Protein content of human primary hepatocytes in culture (DMSO solvent control) [1-435 of 1742]

Human primary hepatocytes were cultured for 24 hours in medium containing 1% DMSO and then lysed for proteomic analysis. They served as the solvent control in a study of tebufenpyrad, a pesticide that inhibits mitochondrial complex I. DMSO is itself known to help maintain hepatocyte differentiation in culture.

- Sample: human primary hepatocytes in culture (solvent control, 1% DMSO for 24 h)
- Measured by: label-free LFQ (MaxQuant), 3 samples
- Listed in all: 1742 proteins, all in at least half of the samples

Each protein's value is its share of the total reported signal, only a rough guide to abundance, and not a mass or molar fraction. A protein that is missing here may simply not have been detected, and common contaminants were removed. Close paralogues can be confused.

Rank,Gene,Protein name,Abundance (ppm)
1,GSTA2,Glutathione S-transferase A2,100000
2,ADH1B,All-trans-retinol dehydrogenase [NAD(+)] ADH1B,31000
3,CES1,Liver carboxylesterase 1,27000
4,FABP1,"Fatty acid-binding protein, liver",19000
5,GSTA1,Glutathione S-transferase A1,18000
6,CPS1,"Carbamoyl-phosphate synthase [ammonia], mitochondrial",17000
7,ADH4,All-trans-retinol dehydrogenase [NAD(+)] ADH4,14000
8,ALDOB,Fructose-bisphosphate aldolase B,13000
9,DCXR,L-xylulose reductase,10000
10,ASS1,Argininosuccinate synthase,9300
11,GLUD1/GLUD2,"Glutamate dehydrogenase 1, mitochondrial",9000
12,AKR1C1,Aldo-keto reductase family 1 member C1,8500
13,UGT1A6,UDP-glucuronosyltransferase 1A6,8400
14,ADH1C,Alcohol dehydrogenase 1C,8300
15,GAPDH,Glyceraldehyde-3-phosphate dehydrogenase,8000
16,ACAA2,"3-ketoacyl-CoA thiolase, mitochondrial",7300
17,PEBP1,Phosphatidylethanolamine-binding protein 1,7300
18,HMGCS2,"Hydroxymethylglutaryl-CoA synthase, mitochondrial",6900
19,ADH1A,Alcohol dehydrogenase 1A,6700
20,AGXT,Alanine--glyoxylate aminotransferase,6300
21,ALDH1A1,Aldehyde dehydrogenase 1A1,6100
22,ACTG1,"Actin, cytoplasmic 2",6000
23,HSPE1,"10 kDa heat shock protein, mitochondrial",5900
24,EPHX1,Epoxide hydrolase 1,5400
25,EEF1A1/EEF1A1P5/EEF1A2,Elongation factor 1-alpha 1,5300
26,ALDH2,"Aldehyde dehydrogenase, mitochondrial",5300
27,ECHS1,"Enoyl-CoA hydratase, mitochondrial",5200
28,BHMT,Betaine--homocysteine S-methyltransferase 1,5100
29,FTCD,Formimidoyltransferase-cyclodeaminase,4600
30,PRDX6,Peroxiredoxin-6,4500
31,SORD,Sorbitol dehydrogenase,4500
32,PPIA,Peptidyl-prolyl cis-trans isomerase A,4400
33,CYB5A,Cytochrome b5,4100
34,MDH2,"Malate dehydrogenase, mitochondrial",4100
35,AKR1C2,Aldo-keto reductase family 1 member C2,4100
36,IDH1,Isocitrate dehydrogenase [NADP] cytoplasmic,4100
37,P4HB,Protein disulfide-isomerase,3900
38,ATP5F1B,"ATP synthase F(1) complex subunit beta, mitochondrial",3800
39,ACAT1,"Acetyl-CoA acetyltransferase, mitochondrial",3700
40,PRDX1,Peroxiredoxin-1,3700
41,QDPR,Dihydropteridine reductase,3700
42,CAT,Catalase,3500
43,ENO1,Alpha-enolase,3500
44,MGST1,Microsomal glutathione S-transferase 1,3300
45,FBP1,"Fructose-1,6-bisphosphatase 1",3200
46,UGT2B15,UDP-glucuronosyltransferase 2B15,3200
47,ARG1,Arginase-1,3100
48,GSTM1,Glutathione S-transferase Mu 1,3000
49,HSPD1,"60 kDa heat shock protein, mitochondrial",3000
50,CALR,Calreticulin,3000
51,PCK2,"Phosphoenolpyruvate carboxykinase [GTP], mitochondrial",3000
52,PTGR1,Prostaglandin reductase 1,2800
53,PRDX3,"Thioredoxin-dependent peroxide reductase, mitochondrial",2800
54,UGT2B7,UDP-glucuronosyltransferase 2B7,2800
55,SHMT1,"Serine hydroxymethyltransferase, cytosolic",2800
56,GRHPR,Glyoxylate reductase/hydroxypyruvate reductase,2700
57,MT1G,Metallothionein-1G,2700
58,GATM,"Glycine amidinotransferase, mitochondrial",2600
59,ADH6,Alcohol dehydrogenase 6,2600
60,LDHA,L-lactate dehydrogenase A chain,2500
61,ATP5F1A,"ATP synthase F(1) complex subunit alpha, mitochondrial",2500
62,OTC,"Ornithine transcarbamylase, mitochondrial",2500
63,YWHAE,14-3-3 protein epsilon,2500
64,UGP2,UTP--glucose-1-phosphate uridylyltransferase,2400
65,UGT2B4,UDP-glucuronosyltransferase 2B4,2300
66,AKR1D1,Aldo-keto reductase family 1 member D1,2300
67,SOD2,"Superoxide dismutase [Mn], mitochondrial",2300
68,TST,Thiosulfate sulfurtransferase,2300
69,ABAT,"4-aminobutyrate aminotransferase, mitochondrial",2300
70,PDIA3,Protein disulfide-isomerase A3,2200
71,PFN1,Profilin-1,2200
72,ACSL1,Long-chain-fatty-acid--CoA ligase 1,2200
73,TXN,Thioredoxin,2200
74,RIDA,2-iminobutanoate/2-iminopropanoate deaminase,2200
75,HPD,4-hydroxyphenylpyruvate dioxygenase,2200
76,HSD17B4,Peroxisomal multifunctional enzyme type 2,2100
77,HSP90AB1,Heat shock protein HSP 90-beta,2100
78,CALM3/CALM2/CALM1,Calmodulin-3,2100
79,PPIB,Peptidyl-prolyl cis-trans isomerase B,2000
80,HSPA5,Endoplasmic reticulum chaperone BiP,2000
81,CYP2E1,Cytochrome P450 2E1,2000
82,MIF,Macrophage migration inhibitory factor,2000
83,ACAA1,"3-ketoacyl-CoA thiolase, peroxisomal",2000
84,HADH,"Hydroxyacyl-coenzyme A dehydrogenase, mitochondrial",1900
85,CBR1,Carbonyl reductase [NADPH] 1,1900
86,HSPB1,Heat shock protein beta-1,1900
87,HSP90B1,Endoplasmin,1900
88,DECR1,"2,4-dienoyl-CoA reductase [(3E)-enoyl-CoA-producing], mitochondrial",1900
89,TKFC,Triokinase/FMN cyclase,1900
90,ACSM2A,"Acyl-coenzyme A synthetase ACSM2A, mitochondrial",1900
91,MYO1B,Unconventional myosin-Ib,1900
92,ANXA6,Annexin A6,1800
93,AKR1A1,Aldo-keto reductase family 1 member A1,1800
94,PGK1,Phosphoglycerate kinase 1,1800
95,ALDH6A1,"Methylmalonate-semialdehyde/malonate-semialdehyde dehydrogenase [acylating], mitochondrial",1700
96,PGM2,Phosphopentomutase,1700
97,AKR7A3,Aldo-keto reductase family 7 member A3,1700
98,TMT1A,Thiol S-methyltransferase TMT1A,1700
99,DDT/DDTL,D-dopachrome decarboxylase,1700
100,ECH1,"Delta(3,5)-Delta(2,4)-dienoyl-CoA isomerase, mitochondrial",1700
101,CYP4A11/CYP4A22,Cytochrome P450 4A11,1700
102,HSPA8,Heat shock cognate 71 kDa protein,1600
103,PGAM1,Phosphoglycerate mutase 1,1600
104,PGM1,Phosphoglucomutase-1,1600
105,YWHAZ,14-3-3 protein zeta/delta,1600
106,ETFA,"Electron transfer flavoprotein subunit alpha, mitochondrial",1600
107,CA2,Carbonic anhydrase 2,1600
108,CTSD,Cathepsin D,1600
109,GOT2,"Aspartate aminotransferase, mitochondrial",1600
110,SLC25A3,Solute carrier family 25 member 3,1500
111,ACADSB,"Short/branched chain specific acyl-CoA dehydrogenase, mitochondrial",1500
112,CMBL,Carboxymethylenebutenolidase homolog,1500
113,SSR1,Translocon-associated protein subunit alpha,1500
114,SLC25A5,ADP/ATP translocase 2,1500
115,BDH1,"D-beta-hydroxybutyrate dehydrogenase, mitochondrial",1500
116,GPD1,"Glycerol-3-phosphate dehydrogenase [NAD(+)], cytoplasmic",1400
117,TUBA1B,Tubulin alpha-1B chain,1400
118,NIPSNAP1,Protein NipSnap homolog 1,1400
119,GOT1,"Aspartate aminotransferase, cytoplasmic",1400
120,RDH16,Retinol dehydrogenase 16,1400
121,HAO1,2-Hydroxyacid oxidase 1,1400
122,COX6B1,Cytochrome c oxidase subunit 6B1,1400
123,CYP2C9,Cytochrome P450 2C9,1400
124,MPST,3-mercaptopyruvate sulfurtransferase,1400
125,FAH,Fumarylacetoacetase,1300
126,FH,"Fumarate hydratase, mitochondrial",1300
127,GSTO1,Glutathione S-transferase omega-1,1300
128,EHHADH,Peroxisomal bifunctional enzyme,1300
129,KHK,Ketohexokinase,1300
130,ALDH3A2,Aldehyde dehydrogenase family 3 member A2,1300
131,IDH2,"Isocitrate dehydrogenase [NADP], mitochondrial",1300
132,GLYAT,Glycine N-acyltransferase,1200
133,DPP7,Dipeptidyl peptidase 2,1200
134,MT-CO2,Cytochrome c oxidase subunit 2,1200
135,AKR1C3,Aldo-keto reductase family 1 member C3,1200
136,MAT1A,S-adenosylmethionine synthase isoform type-1,1200
137,HADHA,"Trifunctional enzyme subunit alpha, mitochondrial",1200
138,REEP6,Receptor expression-enhancing protein 6,1200
139,HSPA1A/HSPA1B,Heat shock 70 kDa protein 1A,1200
140,TUBB4B/TUBB4A,Tubulin beta-4B chain,1200
141,ETFB,Electron transfer flavoprotein subunit beta,1200
142,GPI,Glucose-6-phosphate isomerase,1200
143,PGRMC1,Membrane-associated progesterone receptor component 1,1200
144,MAOB,Amine oxidase [flavin-containing] B,1200
145,TPI1,Triosephosphate isomerase,1200
146,ALDH4A1,"Delta-1-pyrroline-5-carboxylate dehydrogenase, mitochondrial",1200
147,UGT1A4,UDP-glucuronosyltransferase 1A4,1200
148,ANXA4,Annexin A4,1200
149,PYGL,"Glycogen phosphorylase, liver form",1200
150,KRT18,"Keratin, type I cytoskeletal 18",1100
151,ASL,Argininosuccinate lyase,1100
152,RTN4,Reticulon-4,1100
153,VDAC1,Non-selective voltage-gated ion channel VDAC1,1100
154,HGD,"Homogentisate 1,2-dioxygenase",1100
155,ALDH1L1,Cytosolic 10-formyltetrahydrofolate dehydrogenase,1100
156,MTTP,Microsomal triglyceride transfer protein large subunit,1100
157,CFL1,Cofilin-1,1100
158,PRDX2,Peroxiredoxin-2,1100
159,ACY1,Aminoacylase-1,1100
160,C1QBP,"Complement component 1 Q subcomponent-binding protein, mitochondrial",1100
161,AKR1C4,Aldo-keto reductase family 1 member C4,1100
162,ABHD14B,Putative protein-lysine deacylase ABHD14B,1100
163,ALDH7A1,Alpha-aminoadipic semialdehyde dehydrogenase,1100
164,HSD11B1,11-beta-hydroxysteroid dehydrogenase 1,1100
165,ADH5,Alcohol dehydrogenase class-3,1100
166,SDHA,"Succinate dehydrogenase [ubiquinone] flavoprotein subunit, mitochondrial",1100
167,MTHFD1,"C-1-tetrahydrofolate synthase, cytoplasmic",1100
168,EPHX2,Bifunctional epoxide hydrolase 2,1100
169,ERP29,Endoplasmic reticulum resident protein 29,1100
170,EBP,"3-beta-hydroxysteroid-Delta(8),Delta(7)-isomerase",1100
171,SCP2,Sterol carrier protein 2,1000
172,CYCS,Cytochrome c,1000
173,PDIA6,Protein disulfide-isomerase A6,1000
174,HADHB,"Trifunctional enzyme subunit beta, mitochondrial",1000
175,PARK7,Parkinson disease protein 7,1000
176,SULT2A1,Sulfotransferase 2A1,1000
177,BAAT,Bile acid-CoA:amino acid N-acyltransferase,1000
178,AK2,"Adenylate kinase 2, mitochondrial",990
179,TRPM3,Transient receptor potential cation channel subfamily M member 3,980
180,ACADS,"Short-chain specific acyl-CoA dehydrogenase, mitochondrial",980
181,GSTZ1,Maleylacetoacetate isomerase,980
182,ACOT13,Acyl-coenzyme A thioesterase 13,980
183,UGDH,UDP-glucose 6-dehydrogenase,980
184,GCSH,"Glycine cleavage system H protein, mitochondrial",970
185,PXMP2,Peroxisomal membrane protein 2,970
186,TMSB4X,Thymosin beta-4,960
187,ECHDC2,"Enoyl-CoA hydratase domain-containing protein 2, mitochondrial",960
188,ESD,S-formylglutathione hydrolase,950
189,SPTBN1,"Spectrin beta chain, non-erythrocytic 1",940
190,RPLP1,Large ribosomal subunit protein P1,940
191,PDIA4,Protein disulfide-isomerase A4,940
192,APOC3,Apolipoprotein C-III,930
193,ACSM2B,"Acyl-coenzyme A synthetase ACSM2B, mitochondrial",930
194,ATP5F1C,"ATP synthase F(1) complex subunit gamma, mitochondrial",930
195,BLVRB,Flavin reductase (NADPH),920
196,CRYZ,Quinone oxidoreductase,920
197,CNDP2,Cytosolic non-specific dipeptidase,920
198,EIF5A/EIF5AL1,Eukaryotic translation initiation factor 5A-1,910
199,COX5A,"Cytochrome c oxidase subunit 5A, mitochondrial",910
200,UQCRC2,"Cytochrome b-c1 complex subunit 2, mitochondrial",900
201,RPLP2,Large ribosomal subunit protein P2,900
202,MDH1,"Malate dehydrogenase, cytoplasmic",890
203,FASN,Fatty acid synthase,890
204,GCDH,"Glutaryl-CoA dehydrogenase, mitochondrial",890
205,HSD17B10,3-hydroxyacyl-CoA dehydrogenase type-2,880
206,EEF2,Elongation factor 2,880
207,SHMT2,"Serine hydroxymethyltransferase, mitochondrial",870
208,ATP5PO,"ATP synthase peripheral stalk subunit OSCP, mitochondrial",860
209,LGALS4,Galectin-4,860
210,PHB1,Prohibitin 1,850
211,TUBB,Tubulin beta chain,850
212,SULT1A1,Sulfotransferase 1A1,850
213,SLC27A5,Long-chain fatty acid transport protein 5,850
214,CYP3A4,Cytochrome P450 3A4,850
215,PTMS,Parathymosin,840
216,PSME1,Proteasome activator complex subunit 1,840
217,ATP5PF,"ATP synthase peripheral stalk subunit F6, mitochondrial",830
218,MYH9,Myosin-9,830
219,GNMT,Glycine N-methyltransferase,820
220,GSTK1,Glutathione S-transferase kappa 1,810
221,HSPA9,"Stress-70 protein, mitochondrial",810
222,NME2/NME2P1,Nucleoside diphosphate kinase B,800
223,TUBB2A,Tubulin beta-2A chain,800
224,TUFM,"Elongation factor Tu, mitochondrial",800
225,ANXA2/ANXA2P2,Annexin A2,800
226,FIS1,Mitochondrial fission 1 protein,800
227,COX7A2,"Cytochrome c oxidase subunit 7A2, mitochondrial",790
228,GALK1,Galactokinase,790
229,PHB2,Prohibitin-2,780
230,MAOA,Amine oxidase [flavin-containing] A,780
231,MPC1,Mitochondrial pyruvate carrier 1,780
232,RBP4,Retinol-binding protein 4,770
233,GANAB,Neutral alpha-glucosidase AB,770
234,HSP90AA1,Heat shock protein HSP 90-alpha,770
235,COX5B,"Cytochrome c oxidase subunit 5B, mitochondrial",760
236,NNMT,Nicotinamide N-methyltransferase,750
237,HP/HPR,Haptoglobin,750
238,DPYS,Dihydropyrimidinase,750
239,PRDX5,"Peroxiredoxin-5, mitochondrial",740
240,SERPINA1,Alpha-1-antitrypsin,740
241,ATP5ME,"ATP synthase F(0) complex subunit e, mitochondrial",740
242,GATD3,"Glutamine amidotransferase-like class 1 domain-containing protein 3, mitochondrial",740
243,SCCPDH,Saccharopine dehydrogenase-like oxidoreductase,740
244,ACTN4,Alpha-actinin-4,740
245,PBLD,Phenazine biosynthesis-like domain-containing protein,740
246,TGM2,Protein-glutamine gamma-glutamyltransferase 2,740
247,ATP5MF,"ATP synthase F(0) complex subunit f, mitochondrial",730
248,CANX,Calnexin,730
249,SUCLG2,"Succinate--CoA ligase [GDP-forming] subunit beta, mitochondrial",730
250,CTH,Cystathionine gamma-lyase,730
251,SOD1,Superoxide dismutase [Cu-Zn],730
252,MGST3,"Glutathione S-transferase 3, mitochondrial",720
253,HINT1,Adenosine 5'-monophosphoramidase HINT1,720
254,ATP5PD,"ATP synthase peripheral stalk subunit d, mitochondrial",720
255,CTSB,Cathepsin B,720
256,SLC25A20,Mitochondrial carnitine/acylcarnitine carrier protein,710
257,COX4I1,"Cytochrome c oxidase subunit 4 isoform 1, mitochondrial",710
258,AHCY,Adenosylhomocysteinase,710
259,HIBADH,"3-hydroxyisobutyrate dehydrogenase, mitochondrial",700
260,HMGCL,"Hydroxymethylglutaryl-CoA lyase, mitochondrial",700
261,HSD17B13,17-beta-hydroxysteroid dehydrogenase 13,700
262,GCHFR,GTP cyclohydrolase 1 feedback regulatory protein,700
263,CYB5R3,NADH-cytochrome b5 reductase 3,700
264,UQCRC1,"Cytochrome b-c1 complex subunit 1, mitochondrial",690
265,SLC25A13,"Electrogenic aspartate/glutamate antiporter SLC25A13, mitochondrial",690
266,ANXA5,Annexin A5,680
267,ECI1,"Enoyl-CoA delta isomerase 1, mitochondrial",680
268,PSME2,Proteasome activator complex subunit 2,680
269,CYC1,"Cytochrome c1, heme protein, mitochondrial",680
270,ALDH9A1,4-trimethylaminobutyraldehyde dehydrogenase,680
271,NAMPT,Nicotinamide phosphoribosyltransferase,670
272,NNT,"NAD(P) transhydrogenase, mitochondrial",670
273,RPS12,Small ribosomal subunit protein eS12,670
274,PRKCSH,Glucosidase 2 subunit beta,670
275,ENO3,Beta-enolase,660
276,PHGDH,D-3-phosphoglycerate dehydrogenase,660
277,MYL12A,Myosin regulatory light chain 12A,660
278,HAAO,"3-hydroxyanthranilate 3,4-dioxygenase",660
279,PKLR,Pyruvate kinase PKLR,660
280,CES2,Cocaine esterase,650
281,ALDH8A1,2-aminomuconic semialdehyde dehydrogenase,650
282,LAP3,Cytosol aminopeptidase,650
283,NIT2,Omega-amidase NIT2,650
284,MSN,Moesin,650
285,ALAD,Delta-aminolevulinic acid dehydratase,640
286,ACO1,Cytoplasmic aconitate hydratase,640
287,UPB1,Beta-ureidopropionase,630
288,ATP5F1D,"ATP synthase F(1) complex subunit delta, mitochondrial",620
289,MPC2,Mitochondrial pyruvate carrier 2,620
290,CBS,Cystathionine beta-synthase,620
291,ETFDH,"Electron transfer flavoprotein-ubiquinone oxidoreductase, mitochondrial",620
292,ACO2,"Aconitate hydratase, mitochondrial",620
293,APOC1,Apolipoprotein C-I,620
294,PON1,Serum paraoxonase/arylesterase 1,620
295,SELENBP1,Methanethiol oxidase,620
296,MT-ATP6,ATP synthase F(0) complex subunit a,610
297,AOX1,Aldehyde oxidase,600
298,GPT,Alanine aminotransferase 1,600
299,EIF4A1,Eukaryotic initiation factor 4A-I,600
300,GDI2,Rab GDP dissociation inhibitor beta,600
301,SLC25A6,ADP/ATP translocase 3,590
302,SAR1B,Small COPII coat GTPase SAR1B,590
303,PC,"Pyruvate carboxylase, mitochondrial",590
304,GBE1,"1,4-alpha-glucan-branching enzyme",590
305,MYL6,Myosin light polypeptide 6,590
306,AIFM1,"Apoptosis-inducing factor 1, mitochondrial",590
307,FMO3,Flavin-containing monooxygenase 3,590
308,SDHB,"Succinate dehydrogenase [ubiquinone] iron-sulfur subunit, mitochondrial",580
309,RPLP0/RPLP0P6,Large ribosomal subunit protein uL10,580
310,SLC25A42,Mitochondrial coenzyme A transporter SLC25A42,580
311,PSAP,Prosaposin,580
312,MTARC2,Mitochondrial amidoxime reducing component 2,580
313,YWHAG,14-3-3 protein gamma,580
314,XRCC5,X-ray repair cross-complementing protein 5,570
315,RAB6A/RAB6B,Ras-related protein Rab-6A,570
316,RPN1,Dolichyl-diphosphooligosaccharide--protein glycosyltransferase subunit 1,570
317,NAPRT,Nicotinate phosphoribosyltransferase,570
318,NADK2,"NAD kinase 2, mitochondrial",570
319,FDPS,Farnesyl pyrophosphate synthase,570
320,HIBCH,"3-hydroxyisobutyryl-CoA hydrolase, mitochondrial",560
321,ALDH5A1,"Succinate-semialdehyde dehydrogenase, mitochondrial",560
322,HSD17B6,17-beta-hydroxysteroid dehydrogenase type 6,560
323,ACADM,"Medium-chain specific acyl-CoA dehydrogenase, mitochondrial",560
324,PAH,Phenylalanine-4-hydroxylase,560
325,COX7C,"Cytochrome c oxidase subunit 7C, mitochondrial",560
326,ATP5PB,"ATP synthase peripheral stalk subunit b, mitochondrial",560
327,PGD,"6-phosphogluconate dehydrogenase, decarboxylating",560
328,ACOT1,Acyl-coenzyme A thioesterase 1,560
329,PIPOX,Peroxisomal sarcosine oxidase,550
330,SARDH,"Sarcosine dehydrogenase, mitochondrial",550
331,MTCH2,Mitochondrial carrier homolog 2,550
332,TUBB8,Tubulin beta-8 chain,550
333,MMUT,"Methylmalonyl-CoA mutase, mitochondrial",550
334,HINT2,Adenosine 5'-monophosphoramidase HINT2,540
335,RAB1A,Ras-related protein Rab-1A,540
336,TPP1,Tripeptidyl-peptidase 1,540
337,TALDO1,Transaldolase,540
338,RPL14,Large ribosomal subunit protein eL14,540
339,POR,NADPH--cytochrome P450 reductase,540
340,ACAT2,"Acetyl-CoA acetyltransferase, cytosolic",540
341,RPL15,Large ribosomal subunit protein eL15,540
342,ACTN1,Alpha-actinin-1,540
343,ECI2,Enoyl-CoA delta isomerase 2,540
344,DMGDH,"Dimethylglycine dehydrogenase, mitochondrial",530
345,CRYL1,Lambda-crystallin homolog,530
346,RPS3A,Small ribosomal subunit protein eS1,530
347,RPS24,Small ribosomal subunit protein eS24,530
348,SURF4,Surfeit locus protein 4,520
349,UGT2B10,UDP-glucuronosyltransferase 2B10,520
350,CYP2C8,Cytochrome P450 2C8,510
351,GSTT1,Glutathione S-transferase theta-1,510
352,AGL,Glycogen debranching enzyme,510
353,LMAN1,Protein ERGIC-53,510
354,C11orf54,Ester hydrolase C11orf54,510
355,YWHAB,14-3-3 protein beta/alpha,510
356,DLST,"Dihydrolipoyllysine-residue succinyltransferase component of 2-oxoglutarate dehydrogenase complex, mitochondrial",510
357,GAMT,Guanidinoacetate N-methyltransferase,510
358,RPS3,Small ribosomal subunit protein uS3,510
359,NDUFA4,Cytochrome c oxidase subunit NDUFA4,500
360,SFXN1,Sideroflexin-1,500
361,PAICS,Bifunctional phosphoribosylaminoimidazole carboxylase/phosphoribosylaminoimidazole succinocarboxamide synthetase,490
362,ACOX1,Peroxisomal acyl-coenzyme A oxidase 1,490
363,B2M,Beta-2-microglobulin,490
364,SUCLG1,"Succinate--CoA ligase [ADP/GDP-forming] subunit alpha, mitochondrial",490
365,DDAH1,"N(G),N(G)-dimethylarginine dimethylaminohydrolase 1",480
366,COX6C,Cytochrome c oxidase subunit 6C,480
367,MYDGF,Myeloid-derived growth factor,480
368,LMAN2,Vesicular integral-membrane protein VIP36,480
369,ATP5MG,"ATP synthase F(0) complex subunit g, mitochondrial",480
370,TMEM205,Transmembrane protein 205,480
371,QPRT,Nicotinate-nucleotide pyrophosphorylase [carboxylating],480
372,TXNDC5,Thioredoxin domain-containing protein 5,480
373,FKBP2,Peptidyl-prolyl cis-trans isomerase FKBP2,480
374,AADAC,Arylacetamide deacetylase,470
375,APOE,Apolipoprotein E,470
376,RPL28,Large ribosomal subunit protein eL28,460
377,TMED10,Transmembrane emp24 domain-containing protein 10,460
378,RPL18,Large ribosomal subunit protein eL18,460
379,RPS8,Small ribosomal subunit protein eS8,460
380,RPSA,Small ribosomal subunit protein uS2,460
381,SEC14L2,SEC14-like protein 2,460
382,RPL3,Large ribosomal subunit protein uL3,460
383,TRRAP,Transformation/transcription domain-associated protein,460
384,PECR,Peroxisomal trans-2-enoyl-CoA reductase,460
385,SLC2A2,"Solute carrier family 2, facilitated glucose transporter member 2",450
386,RPS15,Small ribosomal subunit protein uS19,450
387,LGALS1,Galectin-1,450
388,RPL7A,Large ribosomal subunit protein eL8,450
389,CARHSP1,Calcium-regulated heat-stable protein 1,450
390,BHMT2,S-methylmethionine--homocysteine S-methyltransferase BHMT2,450
391,SFN,14-3-3 protein sigma,440
392,RPL23A,Large ribosomal subunit protein uL23,440
393,DDOST,Dolichyl-diphosphooligosaccharide--protein glycosyltransferase 48 kDa subunit,440
394,PDCD6IP,Programmed cell death 6-interacting protein,440
395,ARF1,ADP-ribosylation factor 1,440
396,TMED2,Transmembrane emp24 domain-containing protein 2,440
397,GLDC,"Glycine dehydrogenase (decarboxylating), mitochondrial",440
398,TAGLN2,Transgelin-2,440
399,TPT1,Translationally-controlled tumor protein,430
400,GLO1,Lactoylglutathione lyase,430
401,APMAP,Adipocyte plasma membrane-associated protein,430
402,RACK1,Small ribosomal subunit protein RACK1,430
403,EEF1G,Elongation factor 1-gamma,430
404,IVD,"Isovaleryl-CoA dehydrogenase, mitochondrial",430
405,UQCRFS1/UQCRFS1P1,"Cytochrome b-c1 complex subunit Rieske, mitochondrial",430
406,AGMAT,"Guanidino acid hydrolase, mitochondrial",430
407,UGT1A9/UGT1A8,UDP-glucuronosyltransferase 1A9,430
408,RPS5,Small ribosomal subunit protein uS7,430
409,RGN,Regucalcin,430
410,HSD17B12,Very-long-chain 3-oxoacyl-CoA reductase,420
411,PSMA5,Proteasome subunit alpha type-5,420
412,ISOC2,Isochorismatase domain-containing protein 2,420
413,TMEM97,Sigma intracellular receptor 2,420
414,RPS11,Small ribosomal subunit protein uS17,420
415,SAA1,Serum amyloid A-1 protein,420
416,YWHAQ,14-3-3 protein theta,420
417,UQCRB,Cytochrome b-c1 complex subunit 7,420
418,RPS2,Small ribosomal subunit protein uS5,420
419,ARF4,ADP-ribosylation factor 4,420
420,AK3,"GTP:AMP phosphotransferase AK3, mitochondrial",420
421,RPL21,Large ribosomal subunit protein eL21,420
422,RPL13,Large ribosomal subunit protein eL13,420
423,DHTKD1,2-oxoadipate dehydrogenase complex component E1,410
424,SLC25A1,"Tricarboxylate transport protein, mitochondrial",410
425,AADAT,"Kynurenine/alpha-aminoadipate aminotransferase, mitochondrial",410
426,AK4,"Adenylate kinase 4, mitochondrial",410
427,MYH14,Myosin-14,410
428,DBI,Acyl-CoA-binding protein,410
429,TKT,Transketolase,410
430,CCT5,T-complex protein 1 subunit epsilon,400
431,RPL22,Large ribosomal subunit protein eL22,400
432,RPS9,Small ribosomal subunit protein uS4,400
433,EIF3F,Eukaryotic translation initiation factor 3 subunit F,400
434,RPL7,Large ribosomal subunit protein uL30,400
435,RPS27A,Ubiquitin-ribosomal protein eS31 fusion protein,390

The most abundant proteins are characteristic hepatocyte enzymes: glutathione S-transferases, alcohol dehydrogenases, carboxylesterase 1, liver fatty acid-binding protein, and the urea cycle enzymes CPS1, ASS1 and ARG1. Xenobiotic-metabolizing enzymes such as the conjugating UGT1A6 and UGT2B15 and the epoxide hydrolase EPHX1 also rank high, which suggests the cells retained much of their detoxification machinery.